# Saccharomyces cerevisiae KAP104 (Importin subunit beta-2)

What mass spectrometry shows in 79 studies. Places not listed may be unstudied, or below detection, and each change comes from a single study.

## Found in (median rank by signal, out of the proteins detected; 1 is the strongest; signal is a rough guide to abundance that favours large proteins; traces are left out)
* cultured cells; rank 1100 of 3300 (67 studies, middle half 860 to 1500)
* meiotic cells; rank 1400 of 2600 (1 study)

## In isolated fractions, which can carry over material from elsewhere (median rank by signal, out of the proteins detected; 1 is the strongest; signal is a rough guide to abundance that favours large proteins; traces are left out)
* cultured cells, ribosomes; rank 360 of 1900 (1 study)
* cultured cells, cytosol; rank 660 of 2600 (1 study)
* cultured cells, chromatin; rank 1300 of 4600 (1 study)

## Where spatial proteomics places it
* nucleus; yeast cells
* cytosol; yeast cells

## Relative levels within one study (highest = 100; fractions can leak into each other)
* fractions of cultured cells: cytosol 100, 3,000 g pellet 32, 1,000 g pellet 26, 6,000 g pellet 23, down to 78,000 g pellet 1

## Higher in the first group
* 41°C for 4 h vs 25°C, in wild-type — Saccharomyces cerevisiae BY4741 cells grown in YPD — 1.5-fold (n=3)
* desiccated and rehydrated soluble fraction vs total lysate — clarified lysate of Saccharomyces cerevisiae BY4742 cells from log-phase culture — 1.5-fold (n=3)
* 37 °C vs 23 °C in wild type — mitochondria isolated from Saccharomyces cerevisiae YPH499 cells — 2.3-fold (n=4)

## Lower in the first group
* prior heat shock vs no heat shock, 1 h glucose starvation — haploid Saccharomyces cerevisiae cells grown in SCD medium — 1.7-fold (n=4)

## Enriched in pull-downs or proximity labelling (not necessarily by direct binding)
* Taf2-Flag pull-down vs untagged strain — anti-FLAG pull-downs from Saccharomyces cerevisiae cells — quantified only in Taf2 wild type (n=3)
* Taf2ΔC1261-Flag pull-down vs untagged strain — anti-FLAG pull-downs from Saccharomyces cerevisiae cells — quantified only in Taf2 truncated (n=3)
* wild-type uS5-FTP pull-down vs FTP alone — FTP affinity purifications from Saccharomyces cerevisiae cells — quantified only in uS5 wild type (n=4)
* His-Hsc82 pull-down vs untagged strain pull-down — cobalt-affinity pull-downs from UV-irradiated Saccharomyces cerevisiae W303 cells — 2.4-fold (n=3)
* His-Hsp90-Bpa pull-down vs untagged strain pull-down — cobalt-affinity pull-downs from UV-irradiated Saccharomyces cerevisiae W303 cells — 2.4-fold (n=3)
* Mcm4-GFP pull-down vs untagged control, both with MMS — GFP-trap pull-downs from Saccharomyces cerevisiae W303 cells — 5.3-fold (n=3)
* Tom6 wild-type trap-peptide pull-down vs cysteine-blocked control beads — pull-downs with peptide-coupled SulfoLink beads from cytosolic fractions of Saccharomyces cerevisiae grown on glycerol medium — 8-fold (n=3)
* Tom6 Pfa trap-peptide pull-down vs cysteine-blocked control beads — pull-downs with peptide-coupled SulfoLink beads from cytosolic fractions of Saccharomyces cerevisiae grown on glycerol medium — 4.4-fold (n=3)

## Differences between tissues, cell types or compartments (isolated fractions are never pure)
* pellet vs supernatant fraction, unstressed — high-speed sedimentation fractions of cross-linked lysate of Saccharomyces cerevisiae cells expressing Myc-tagged Tpk3 — 1.7-fold higher (n=3)